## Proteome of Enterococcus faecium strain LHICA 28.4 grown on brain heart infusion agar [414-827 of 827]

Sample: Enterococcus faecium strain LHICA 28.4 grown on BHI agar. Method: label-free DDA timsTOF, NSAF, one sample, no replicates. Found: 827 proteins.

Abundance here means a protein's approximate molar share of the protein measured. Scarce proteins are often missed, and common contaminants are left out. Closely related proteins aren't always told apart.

gene or accession,protein name,abundance (%)
WP_002291218.1,5-methylthioade,0.048
WP_002318294.1,dTMP kinase,0.048
WP_002288285.1,PTS sugar trans,0.048
WP_258430512.1,L-lactate dehydrogenase,0.048
WP_002286627.1,cell division p,0.047
WP_002287379.1,ribosome small,0.047
WP_002339589.1,HAD family phosphatase,0.047
WP_002287365.1,DNA-directed RN,0.047
WP_002286670.1,PTS system mann,0.047
WP_002296555.1,alanine racemas,0.046
WP_002297470.1,flavin reductas,0.046
WP_002286589.1,GNAT family N-a,0.046
WP_131774407.1,ASCH domain-containing protei,0.046
WP_002298278.1,methylated-DNA-,0.046
WP_002293877.1,UMP kinase,0.046
WP_002339401.1,ATP-dependent protease ATPase,0.046
WP_002302918.1,ROK family prot,0.046
WP_002287684.1,SUF system NifU,0.045
WP_002319321.1,glutathione peroxidase,0.045
WP_002323115.1,NAD-dependent D,0.045
WP_047928236.1,ribosome matura,0.045
WP_002297685.1,nicotinate phos,0.045
WP_114634998.1,DNA topoisomerase (ATP-hydrol,0.045
WP_002288668.1,30S ribosomal p,0.045
WP_096948712.1,peptide chain r,0.043
WP_002376914.1,ribonuclease Z,0.043
WP_002295457.1,hypothetical pr,0.042
WP_002286653.1,arginine repres,0.042
WP_002339488.1,D-alanine--D-alanine ligase [,0.042
WP_002315517.1,YueI family pro,0.042
WP_002293017.1,phage major tai,0.042
WP_002287245.1,type 1 glutamin,0.041
WP_010727517.1,CpsD/CapB family tyrosine-pro,0.041
WP_258430299.1,F0F1 ATP synthase subunit B [,0.041
WP_002288501.1,YlxR family pro,0.041
WP_002289498.1,RNA polymerase,0.041
WP_002316425.1,DUF2969 domain-,0.04
WP_114635032.1,leucine--tRNA ligase,0.04
WP_002288499.1,ribosome matura,0.04
WP_258430376.1,hypothetical protein,0.04
WP_002291769.1,pyridoxal phosp,0.04
WP_002319014.1,methylglyoxal synthase,0.039
WP_002319573.1,"L-serine ammonia-lyase, iron-",0.039
WP_002291698.1,PhoH family pro,0.039
WP_131774403.1,DUF871 domain-containing prot,0.039
WP_002294265.1,30S ribosomal p,0.039
WP_002290443.1,30S ribosomal p,0.039
WP_258430642.1,type I restriction-modificati,0.039
WP_002339594.1,,0.038
WP_002290852.1,ribosome assemb,0.038
WP_002339258.1,DUF1846 domain-containing pro,0.038
WP_195193785.1,glycine--tRNA ligase subunit,0.038
WP_258430781.1,"2,3-bisphosphoglycerate-depen",0.037
WP_258430777.1,"DUF711 family protein, partia",0.037
WP_029485306.1,hypothetical protein,0.037
WP_002291995.1,DUF1149 family,0.037
WP_002293166.1,acetolactate de,0.037
WP_080106321.1,cysteine hydrolase,0.037
WP_114634977.1,chorismate muta,0.037
WP_258430691.1,glycosyltransferase family 8,0.036
WP_002334632.1,"2,3-diphosphogl",0.035
WP_002286873.1,aspartate-semia,0.035
WP_002287623.1,acetyl-CoA carb,0.035
WP_002290440.1,30S ribosomal p,0.035
WP_002294153.1,DUF4479 domain-,0.035
WP_002286070.1,TIGR01440 famil,0.035
WP_002286258.1,Spx/MgsR family,0.035
WP_002298174.1,Hsp33 family mo,0.035
WP_002309842.1,ribose-5-phosph,0.035
WP_002339555.1,polysaccharide deacetylase fa,0.035
WP_002287896.1,ribonuclease II,0.035
WP_002294984.1,preprotein tran,0.035
WP_002295258.1,protein jag,0.034
WP_002296572.1,transcriptional,0.034
WP_258430270.1,DNA polymerase I,0.034
WP_002289265.1,formate C-acety,0.034
WP_002288884.1,orotate phospho,0.034
WP_002297058.1,2-C-methyl-D-er,0.034
WP_002286999.1,CTP synthase,0.034
WP_002287947.1,DNA-directed RN,0.034
WP_202765113.1,cation-translocating P-type A,0.033
WP_002319316.1,4-hydroxy-tetrahydrodipicolin,0.033
WP_002335374.1,2-dehydropantoa,0.033
WP_002287352.1,YdbC family pro,0.033
WP_002318857.1,ribulose-phosphate 3-epimeras,0.033
WP_002339255.1,dihydroorotate oxidase,0.033
WP_002299522.1,D-alanyl-D-alan,0.033
WP_002296026.1,competence/dama,0.032
WP_002288687.1,50S ribosomal p,0.032
WP_002287610.1,MarR family tra,0.032
WP_131774548.1,NAD(P)H-depende,0.032
WP_002293460.1,phosphopantothe,0.032
WP_131774350.1,ketoacyl-ACP synthase III,0.032
WP_258430332.1,ABC transporter ATP-binding p,0.032
WP_002338835.1,UDP-glucose--hexose-1-phospha,0.032
WP_002339050.1,hypothetical protein,0.032
WP_038809230.1,NUDIX hydrolase,0.032
WP_002287957.1,septation ring,0.032
WP_002286327.1,hypothetical pr,0.031
WP_258430380.1,NAD(P)H-quinone oxidoreductas,0.031
WP_114634900.1,bifunctional gl,0.031
WP_002338502.1,V-type ATPase subunit,0.031
WP_002291139.1,glycoside hydro,0.031
WP_002303757.1,pyridoxal phosp,0.031
ecfA,Energy-coupling factor transporter ATP-binding protein EcfA,0.031
WP_002338804.1,excinuclease ABC subunit UvrB,0.031
WP_002291186.1,LysR family tra,0.031
WP_002339587.1,valine--tRNA ligase,0.03
WP_002289568.1,HPr(Ser) kinase,0.03
WP_002290548.1,6-phospho-beta-,0.03
WP_002299785.1,DegV family pro,0.03
WP_002287045.1,phosphopantothe,0.03
WP_002318625.1,response regulator transcript,0.03
WP_002289507.1,sn-glycerol-3-p,0.03
WP_002339000.1,V-type ATP synthase subunit D,0.03
WP_258430516.1,Gfo/Idh/MocA family oxidoredu,0.03
WP_002287582.1,PTS sugar trans,0.03
WP_002327197.1,ribonuclease J,0.03
WP_002339621.1,UDP-N-acetylmuramoyl-L-alanin,0.03
WP_002289486.1,phosphate ABC t,0.029
WP_002308856.1,TetR/AcrR famil,0.029
WP_002288659.1,30S ribosomal p,0.029
WP_002299964.1,ATP-binding cas,0.029
WP_002339032.1,oxidoreductase,0.029
WP_002298237.1,peptide chain r,0.028
WP_010724040.1,class I SAM-dependent RNA met,0.028
WP_002323918.1,hypothetical pr,0.028
WP_258430306.1,HAD family phosphatase,0.028
WP_002338776.1,RNA-binding transcriptional a,0.028
WP_002376108.1,hypothetical protein,0.028
WP_002289489.1,phosphate ABC t,0.028
WP_002287428.1,insulinase fami,0.028
WP_195193815.1,LCP family protein,0.028
WP_002318661.1,class I SAM-dependent methylt,0.028
WP_258430593.1,asparagine synthase (glutamin,0.027
WP_114634712.1,NUDIX hydrolase,0.027
WP_002309852.1,class I SAM-dep,0.027
WP_002288661.1,50S ribosomal p,0.027
WP_002287072.1,Cof-type HAD-II,0.027
WP_002293357.1,translation ini,0.027
WP_002288119.1,peptide-methion,0.027
WP_002295797.1,3-hydroxyacyl-A,0.027
WP_002288340.1,peptidase T,0.027
WP_002295158.1,cysteine desulf,0.027
WP_002297725.1,UDP-N-acetylmur,0.027
WP_113805584.1,transcriptional repressor,0.027
WP_002294298.1,,0.026
WP_002291217.1,cysteine hydrol,0.026
WP_202765155.1,endonuclease MutS2,0.026
WP_002298332.1,osmoprotectant,0.026
WP_002288042.1,amino acid ABC,0.026
WP_002288655.1,30S ribosomal p,0.026
WP_002339412.1,CCA tRNA nucleotidyltransfera,0.025
WP_002289284.1,peptide deformy,0.025
WP_002306867.1,5-(carboxyamino,0.025
WP_002339672.1,penicillin-binding protein 2,0.025
WP_002293820.1,exodeoxyribonuc,0.025
WP_131774334.1,bifunctional methylenetetrahy,0.025
WP_002287448.1,PIN/TRAM domain,0.025
WP_002298134.1,tetratricopepti,0.024
WP_002288714.1,30S ribosomal p,0.024
WP_002303159.1,citrate lyase a,0.024
WP_144169049.1,DUF4355 domain-,0.024
WP_002288373.1,replicative DNA,0.024
WP_114635063.1,NlpC/P60 family protein,0.024
WP_002287126.1,beta-aspartyl-p,0.024
WP_002301230.1,"2,3,4,5-tetrahydropyridine-2,",0.024
WP_002296223.1,recombination m,0.024
WP_002317068.1,YjjG family non,0.024
WP_002299780.1,DUF1129 domain-,0.024
WP_002290399.1,polysaccharide,0.024
WP_002287787.1,glucosamine-6-p,0.024
WP_002291606.1,response regula,0.024
WP_002339030.1,FAD-dependent oxidoreductase,0.023
WP_002318841.1,cysteine--tRNA ligase,0.023
WP_002288045.1,tryptophan--tRN,0.023
WP_002288854.1,MBL fold metall,0.023
WP_002331438.1,fructose-specif,0.023
WP_002318361.1,GNAT family N-a,0.023
WP_002338857.1,hypothetical pr,0.023
WP_002286655.1,TlyA family RNA,0.023
WP_131774276.1,L-threonylcarbamoyladenylate,0.023
WP_114634997.1,chromosomal replication initi,0.023
WP_002288331.1,primosomal prot,0.023
WP_002286621.1,isoleucine--tRN,0.023
WP_002298189.1,methionyl-tRNA,0.023
WP_195193777.1,ribonuclease PH,0.023
WP_002289751.1,uridine kinase,0.023
WP_114634897.1,siderophore ABC transporter s,0.022
WP_002338846.1,ABC transporter,0.022
WP_002339655.1,DUF1827 family protein,0.022
WP_002294577.1,cyclic di-AMP b,0.022
WP_002288485.1,DeoR/GlpR famil,0.022
WP_002318842.1,23S rRNA (guano,0.022
WP_002296503.1,Holliday juncti,0.022
WP_002288695.1,translation ini,0.022
WP_002293327.1,nucleoside-diph,0.022
WP_002297963.1,flavodoxin,0.022
WP_002349065.1,hypothetical pr,0.021
WP_002339643.1,TrkA family potassium uptake,0.021
WP_002294955.1,YneF family pro,0.021
WP_258430748.1,"DUF711 family protein, partia",0.021
WP_185938762.1,DNA-directed RNA polymerase s,0.021
WP_114634988.1,Maf family prot,0.021
WP_002286726.1,tRNA 2-thiourid,0.021
WP_002296677.1,alkaline shock,0.021
WP_230340878.1,methyltransferase domain-cont,0.021
WP_002289185.1,HD domain-conta,0.021
WP_002287451.1,glutamate 5-kin,0.021
WP_002318848.1,pyrroline-5-car,0.021
WP_002290284.1,50S ribosomal p,0.021
WP_258430281.1,Cof-type HAD-IIB family hydro,0.02
WP_002288041.1,transporter sub,0.02
WP_002289675.1,thymidine kinas,0.02
WP_258430244.1,NAD-dependent epimerase/dehyd,0.02
WP_002294254.1,trehalose opero,0.02
WP_002339257.1,transporter substrate-binding,0.02
WP_002334580.1,excinuclease AB,0.02
WP_002289763.1,ABC transporter,0.02
WP_002298185.1,rod shape-deter,0.019
WP_002288232.1,diphosphomevalo,0.019
WP_002339429.1,hydroxymethylglutaryl-CoA red,0.019
WP_131774258.1,lactate oxidase,0.019
WP_002292680.1,AAA family ATPa,0.019
WP_002285988.1,ROK family prot,0.019
WP_131774393.1,YajQ family cyclic di-GMP-bin,0.019
WP_002290445.1,50S ribosomal p,0.019
WP_258430779.1,"DUF711 family protein, partia",0.019
WP_002287354.1,YicC family pro,0.019
WP_002291699.1,HDIG domain-con,0.018
WP_002286616.1,metal-dependent,0.018
WP_025478382.1,cysteine synthase family prot,0.018
WP_002287450.1,dUTP diphosphat,0.018
WP_002318545.1,histidine phosphatase family,0.018
WP_002288872.1,aspartate carba,0.018
WP_002338788.1,3-dehydroquinate synthase,0.018
WP_258430526.1,thymidylate synthase,0.017
WP_002319550.1,PTS transporter subunit IIBC,0.017
WP_258430468.1,phosphoenolpyruvate carboxyki,0.017
WP_002290973.1,response regula,0.017
WP_002339098.1,cysteine desulfurase,0.017
HMPREF0351_12196,Probable ketoamine kinase HMPREF0351_12196,0.017
WP_002288875.1,dihydroorotase,0.017
WP_002292763.1,phosphate ABC t,0.017
WP_002289812.1,Holliday juncti,0.017
WP_258430269.1,Nif3-like dinuclear metal cen,0.016
WP_002289849.1,CYTH domain-con,0.016
WP_002300438.1,gamma-glutamyl-,0.016
WP_002297081.1,ABC transporter,0.016
WP_002338998.1,DUF1934 domain-containing pro,0.016
WP_002294440.1,aspartate racem,0.016
WP_002319201.1,ABC transporter ATP-binding p,0.016
WP_002345831.1,vitamin B12-dep,0.016
WP_002339135.1,4-hydroxy-tetrahydrodipicolin,0.016
WP_002339752.1,16S rRNA (adenine(1518)-N(6)/,0.016
WP_002335832.1,class I SAM-dep,0.016
WP_258430618.1,AAA family ATPase,0.016
WP_002298674.1,glycosyltransferase family 8,0.016
WP_002286829.1,arginine repres,0.016
WP_002295483.1,inositol monoph,0.015
WP_002288233.1,phosphomevalona,0.015
WP_002295900.1,cation diffusio,0.015
WP_002339063.1,DgaE family pyridoxal phospha,0.015
WP_258430523.1,excinuclease ABC subunit UvrA,0.015
WP_002339892.1,esterase family protein,0.015
WP_002289773.1,glycosyltransfe,0.015
WP_002294972.1,PspC domain-con,0.015
WP_002339031.1,5-methyltetrahydropteroyltrig,0.015
WP_002287632.1,nicotinate-nucl,0.015
WP_002293995.1,NUDIX hydrolase,0.014
WP_002307889.1,NCS2 family per,0.014
WP_002306471.1,YvcK family pro,0.014
WP_010727778.1,formate--tetrahydrofolate lig,0.014
WP_002339415.1,(d)CMP kinase,0.014
WP_002338789.1,3-deoxy-7-phosphoheptulonate,0.014
WP_258430664.1,helix-turn-helix domain-conta,0.014
WP_002287805.1,glycine betaine,0.014
WP_002295121.1,HD domain-conta,0.014
WP_002295267.1,HAMP domain-con,0.014
WP_114634995.1,tRNA uridine-5-carboxymethyla,0.014
WP_002296174.1,histidine phosp,0.013
WP_002319006.1,MgtC/SapB family protein,0.013
WP_258430291.1,permease-like cell division p,0.013
WP_002289676.1,peptide chain r,0.013
WP_002348491.1,6-phospho-beta-,0.013
WP_002288159.1,extracellular s,0.013
WP_002339005.1,ABC transporter permease,0.013
WP_002338978.1,deoxyribonuclea,0.013
WP_131774435.1,mannonate dehydratase,0.013
WP_016628958.1,copper/silver-t,0.013
WP_114634979.1,NAD-dependent p,0.013
WP_258430266.1,UDP-N-acetylglucosamine 1-car,0.013
WP_131774430.1,alpha-glucosidase,0.013
WP_002293018.1,tail assembly c,0.013
WP_002339038.1,Gfo/Idh/MocA family oxidoredu,0.013
WP_002306865.1,adenylosuccinat,0.013
WP_195193844.1,hemolysin family protein,0.013
WP_258430297.1,UDP-N-acetylglucosamine 1-car,0.013
WP_002287891.1,ATP-binding cas,0.013
WP_002289860.1,glycosyltransfe,0.012
WP_002339424.1,cation-translocating P-type A,0.012
WP_002317074.1,UDP-N-acetylmur,0.012
WP_002298855.1,asparaginase,0.012
WP_258430330.1,V-type proton ATPase subunit,0.012
WP_258430579.1,pyridoxal phosphate-dependent,0.012
WP_002339625.1,RNA-binding protein,0.012
WP_002338834.1,LacI family DNA,0.012
WP_002294378.1,nucleoid-associ,0.012
WP_002308884.1,tRNA (adenosine,0.012
WP_002324980.1,signal peptide,0.012
WP_002319551.1,endonuclease/ex,0.011
WP_258430382.1,translation initiation factor,0.011
WP_258430454.1,5-dehydro-4-deoxy-D-glucurona,0.011
WP_002294441.1,D-aspartate lig,0.011
WP_002339743.1,amino acid ABC transporter AT,0.011
WP_002296639.1,MurR/RpiR famil,0.011
WP_002298432.1,DegV family pro,0.011
WP_258430381.1,ABC transporter ATP-binding p,0.011
WP_002295087.1,cell division p,0.011
WP_002294584.1,L-serine ammoni,0.011
WP_258430268.1,bifunctional folylpolyglutama,0.011
WP_002286640.1,penicillin-bind,0.011
WP_104836011.1,phosphate ABC t,0.011
WP_258430414.1,YhgE/Pip domain-containing pr,0.01
WP_258430333.1,phage baseplate upper protein,0.01
WP_002376911.1,single-stranded-DNA-specific,0.01
WP_002299560.1,ABC transporter,0.01
WP_258430394.1,BppU family phage baseplate u,0.01
WP_002339067.1,GntR family transcriptional r,0.01
WP_258430404.1,LTA synthase family protein [,0.01
WP_002286342.1,DUF4811 domain-,0.01
WP_002299775.1,tRNA uridine-5-,0.0099
WP_002285969.1,rRNA pseudourid,0.0099
WP_002297994.1,16S rRNA (cytos,0.0099
WP_038809774.1,ABC transporter,0.0098
WP_258430659.1,lactose-specific PTS transpor,0.0097
WP_002287369.1,peptide deformy,0.0097
WP_002339667.1,class I SAM-dependent methylt,0.0096
WP_002288278.1,class II aldola,0.0094
WP_258430334.1,hypothetical protein,0.0094
WP_002338863.1,type I 3-dehydroquinate dehyd,0.0094
WP_104875150.1,LysM peptidoglycan-binding do,0.0093
WP_258430687.1,N-acetylmuramoyl-L-alanine am,0.0093
WP_258430677.1,hypothetical protein,0.0092
WP_002339670.1,heavy metal tra,0.0091
WP_002295493.1,PDZ domain-cont,0.0091
WP_010726930.1,hypothetical protein,0.009
WP_258430400.1,translation elongation factor,0.009
WP_002295810.1,SDR family oxid,0.009
WP_002318543.1,NAD kinase,0.0089
WP_002295491.1,16S rRNA (guani,0.0085
WP_258430510.1,shikimate dehydrogenase,0.0083
WP_002291694.1,kinase/pyrophos,0.0083
WP_104771188.1,hypothetical protein,0.0081
WP_114635045.1,ABC transporter substrate-bin,0.0081
WP_002287635.1,bis(5-nucleosyl,0.008
WP_258430470.1,phosphomannomutase/phosphoglu,0.0079
WP_258430550.1,cell division site-positionin,0.0079
WP_002287342.1,metal ABC trans,0.0076
WP_002301258.1,riboflavin bios,0.0075
WP_002286211.1,HD domain-conta,0.0075
WP_002303155.1,DNA-binding tra,0.0075
WP_002306243.1,membrane protei,0.0075
WP_010724007.1,GMP reductase,0.0073
WP_002296073.1,NAD(P)/FAD-depe,0.0071
WP_002318354.1,DUF421 domain-containing prot,0.0071
WP_002307823.1,glutathione-dis,0.007
WP_002291774.1,SGNH/GDSL hydro,0.007
WP_002292560.1,aquaporin famil,0.0066
WP_033603063.1,tRNA (adenosine,0.0066
WP_258430247.1,glycosyltransferase,0.0063
WP_002339604.1,D-alanine--poly(phosphoribito,0.0062
WP_002302142.1,hypothetical pr,0.0062
WP_002338787.1,chorismate synthase,0.0061
WP_258430499.1,endolytic transglycosylase Ml,0.006
WP_002338824.1,isoprenyl transferase,0.0058
WP_002295400.1,LCP family prot,0.0058
WP_002338823.1,RIP metalloprot,0.0056
WP_002327274.1,ABC transporter,0.0055
WP_002319206.1,SPFH domain-containing protei,0.0054
WP_258430335.1,phage baseplate upper protein,0.0054
WP_029485672.1,PTS ascorbate transporter sub,0.0052
WP_002339593.1,tRNA (adenosine(37)-N6)-dimet,0.0052
WP_016177611.1,homocysteine S-,0.0051
WP_002333802.1,beta-glucoside-specific PTS t,0.0051
WP_002298179.1,"L,D-transpeptid",0.0051
WP_002291437.1,UDP-N-acetylmur,0.0051
WP_258430287.1,penicillin-binding protein,0.005
WP_258430300.1,ribonuclease R,0.005
WP_114635023.1,glycoside hydrolase family 1,0.005
WP_258430336.1,phage tail tip lysozyme,0.005
WP_002288275.1,ring-cleaving d,0.0049
WP_002319563.1,DHH family phos,0.0048
WP_142954934.1,SpaH/EbpB family LPXTG-anchor,0.0048
WP_002290168.1,YfcC family pro,0.0047
WP_002318624.1,two-component s,0.0044
WP_002293464.1,ABC transporter,0.0044
WP_142976403.1,sigma-54-dependent transcript,0.0044
WP_002293127.1,DNA gyrase subu,0.0038
WP_002327748.1,"fructose-1,6-bisphosphatase [",0.0037
WP_002287134.1,DRTGG domain-co,0.0036
WP_258430496.1,PBP1A family penicillin-bindi,0.0033
WP_002319549.1,glycoside hydrolase family 65,0.0031
WP_029485288.1,carbamoyl-phosphate synthase,0.003
WP_142954935.1,SpaA isopeptide-forming pilin,0.0029
WP_258430221.1,alpha-glucosidase,0.0029
WP_002338578.1,tyrosine decarboxylase,0.0026
WP_258430549.1,DNA primase,0.0026
WP_114634573.1,ABC-F family ATP-binding cass,0.0025
WP_258430249.1,MucBP domain-containing prote,0.0023
WP_230340879.1,glycosyltransferase,0.0022
WP_258430337.1,phage tail tape measure prote,0.0017
WP_002338821.1,PolC-type DNA polymerase III,0.0016
WP_258430260.1,fibrinogen-binding MSCRAMM ad,0.0015